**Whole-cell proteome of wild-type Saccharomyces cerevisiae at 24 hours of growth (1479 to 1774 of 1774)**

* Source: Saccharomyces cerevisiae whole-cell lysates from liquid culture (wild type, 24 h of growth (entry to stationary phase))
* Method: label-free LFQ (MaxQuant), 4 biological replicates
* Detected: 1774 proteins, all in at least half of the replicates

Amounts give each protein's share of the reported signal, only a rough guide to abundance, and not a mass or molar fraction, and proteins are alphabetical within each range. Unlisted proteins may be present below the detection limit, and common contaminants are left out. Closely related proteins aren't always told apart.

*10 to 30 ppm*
ABZ2 [Q03266]; ACO2 [P39533]; ADH5 [P38113]; AIM3 [P38266]; ALG2 [P43636]; APL6 [P46682]; APS3 [P47064]; CAB3 [P36076]; CDS1 [P38221]; CSL4 [P53859]; DPH2 [P32461]; ERV2 [Q12284]; GAC1 [P28006]; GCN2 [P15442]; GIS1 [Q03833]; GPI17 [Q04080]; GRX4 [P32642]; IMD2 [P38697]; IVY1 [Q04934]; JEM1 [P40358]; KIN2 [P13186]; LHP1 [P33399]; LIA1 [P47120]; MAS1 [P10507]; MBP1 [P39678]; MDM10 [P18409].
MOB1 [P40484]; MPE1 [P35728]; NMD2 [P38798]; NUP170 [P38181]; NUP188 [P52593]; NUP85 [P46673]; PHO86 [P46956]; PKH3 [Q03306]; POX1 [P13711]; QCR9 [P22289]; RCO1 [Q04779]; REP2 [P03872]; RRP7 [P25368]; RSC2 [Q06488]; SAK1 [P38990]; SBH1 [P52870]; SCP1 [Q08873]; SCW4 [P53334]; SDO1 [Q07953]; SEC11 [P15367]; SEG2 [P34250]; SIC1 [P38634]; SKO1 [Q02100]; SNU23 [Q12368]; SPC97 [P38863]; SRP72 [P38688].
SSH1 [P38353]; SWP1 [Q02795]; TAZ1 [Q06510]; TFA2 [P36145]; UBP2 [Q01476]; USB1 [Q12208]; UTP10 [P42945]; VHR1/VHR2 [P40522]; YET3 [Q07451]; YHR097C [P38809]; YKL050C [P35736]; ZRG17 [P53735].

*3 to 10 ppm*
ABD1 [P32783]; ACF4 [P47129]; ADA2 [Q02336]; ADD37 [Q03233]; AFG2 [P32794]; AIM21 [P40563]; ALG11 [P53954]; APL1 [P27351]; APM3 [P38153].
APM4 [Q99186]; ARA2 [Q04212]; ARD1 [P07347]; ARH1 [P48360]; ARL1 [P38116]; ARP4 [P80428]; ARP8 [Q12386]; ASK10 [P48361]; ATG1 [P53104].
ATG13 [Q06628]; ATG33 [Q06485]; ATG9 [Q12142]; BEM2 [P39960]; BEM3 [P32873]; BIT2 [P38346]; BNA7 [Q04066]; BOP3 [P53958]; BPT1 [P14772].
BUD17 [P53727]; BUD6 [P41697]; CCA1 [P21269]; CCE1 [Q03702]; CDC73 [Q06697]; CLA4 [P48562]; COQ4 [O13525]; CSC1 [Q06538]; CTR1 [P49573].
DCD1 [P06773]; DCK1 [Q06409]; DCP2 [P53550]; DDI1 [P40087]; DDP1 [Q99321]; DFG5 [Q05031]; DIG1 [Q03063]; DOG2/DOG1 [P38773]; DOM34 [P33309].
DPB3 [P27344]; DRS1 [P32892]; DUF1 [Q99247]; ECI1 [Q05871]; ECM21 [P38167]; EDC1 [P53080]; EFM5 [P53200]; ELO3 [P40319]; ELP3 [Q02908].
ELP4 [Q02884]; EUG1 [P32474]; EXO84 [P38261]; FAL1 [Q12099]; FAR10 [Q06001]; FMO1 [P38866]; FSH2 [Q05015]; GBP2 [P25555]; GEP7 [P53171].
GET1 [P53192]; GID8 [P40208]; GIM3 [P53900]; GIP2 [P40036]; GLC7 [P32598]; GLE1 [Q12315]; GPN2 [Q08726]; GRR1 [P24814]; GTO1 [P48239].
GTS1 [P40956]; HAT2 [P39984]; HBN1 [Q96VH4]; HDA1 [P53973]; HER1 [Q12276]; HTD2 [P38790]; IAH1 [P41734]; IFM1 [P25038]; IMH1 [Q06704].
INN1 [P53901]; INP53 [Q12271]; IRA1 [P18963]; ISW2 [Q08773]; KAP114 [P53067]; KEL1 [P38853]; KOG1 [P38873]; KRI1 [P42846]; LAA1 [P39526].
LAM4 [P38800]; LAS17 [Q12446]; LDH1 [P38139]; LRO1 [P40345]; LSM12 [P38828]; MAK5 [P38112]; MDG1 [P53885]; MDM12 [Q92328]; MDV1 [P47025].
MFT1 [P33441]; MGM1 [P32266]; MGR1 [P25573]; MIA40 [P36046]; MKK2 [P32491]; MLH1 [P38920]; MMT1 [Q03218]; MNN1 [P39106]; MOT1 [P32333].
MOT2 [P34909]; MPT5 [P39016]; MRI1 [Q06489]; MRP1 [P10662]; MRPL8 [P22353]; MSE1 [P48525]; MSN2 [P33748]; MTR2 [P34232]; MUK1 [Q02866].
NBR9 [Q08954]; NDC80 [P40460]; NGR1 [P32831]; NOT5 [Q12514]; NUP192 [P47054]; PET54 [P10834]; PEX6 [P33760]; PHO11/PHO12 [P35842]; PIK1 [P39104].
PMC1 [P38929]; POM34 [Q12445]; POP1 [P41812]; PRP38 [Q00723]; PSY2 [P40164]; PTA1 [Q01329]; RAD18 [P10862]; RAM2 [P29703]; RAV1 [P47104].
RDH54 [P38086]; RDI1 [Q12434]; RGD2 [P43556]; RHO1 [P06780]; RIP1 [P08067]; RIX7 [Q07844]; RKM1 [Q08961]; RMD1 [Q03441]; RPB7 [P34087].
RPC34 [P32910]; RPM2 [Q02773]; RRP12 [Q12754]; RRP45 [Q05636]; RSM22 [P36056]; RTG3 [P38165]; RTT106 [P40161]; SCH9 [P11792]; SCS2 [P40075].
SCY1 [P53009]; SDC1 [Q03323]; SEC3 [P33332]; SEN1 [Q00416]; SFT2 [P38166]; SGV1 [P23293]; SIN4 [P32259]; SIP5 [P40210]; SLK19 [Q08581].
SMC3 [P47037]; SMI1 [P32566]; SNF12 [P53628]; SNF5 [P18480]; SSN3 [P39073]; SSP120 [P39931]; SWI4 [P25302]; SWI6 [P09959]; SYG1 [P40528].
TAF2 [P23255]; TCD2 [P36101]; TFB3 [Q03290]; TFC3 [P34111]; TGL1 [P34163]; TGL5 [Q12043]; THI80 [P35202]; TIF4632 [P39936]; TIM13 [P53299].
TIP20 [P33891]; TOM20 [P35180]; TOP1 [P04786]; TPO3 [Q06451]; TRM3 [Q07527]; TRS120 [Q04183]; UBP14 [P38237]; UME6 [P39001]; URB2 [P47108].
URK1 [P27515]; USO1 [P25386]; UTP15 [Q04305]; UTP5 [Q04177]; UTP6 [Q02354]; UTR2 [P32623]; VAM7 [P32912]; VID28 [P40547]; VPS74 [Q06385].
YAR1 [P46683]; YBR096W [P38256]; YDR381C-A [Q3E6R5]; YEA6 [P39953]; YGR283C [P53336]; YIR035C [P40579]; YJL016W [P47072]; YLH47 [Q06493]; YLR126C [Q12288].
YLR345W [Q06137]; YLR460C [P54007]; YML6 [P51998]; YNL115C [P53925]; YNR040W [P53736]; YOS9 [Q99220]; YPL067C [Q02754]; ZRC1 [P20107].

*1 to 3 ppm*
ATG32 [P40458]; CNS1 [P33313]; EAF1 [Q06337]; ECM22 [Q05958]; GPG1 [P53130]; ICL1 [P28240]; LEE1 [Q02799]; LEU5 [P38702]; MNN10 [P50108]; MNR2 [P35724]; NOC3 [Q07896]; PDR12 [Q02785]; SAF1 [P38352].
SLM5 [P25345]; YJL132W [P47014]; YJR098C [P47139]; YNL040W [P53960].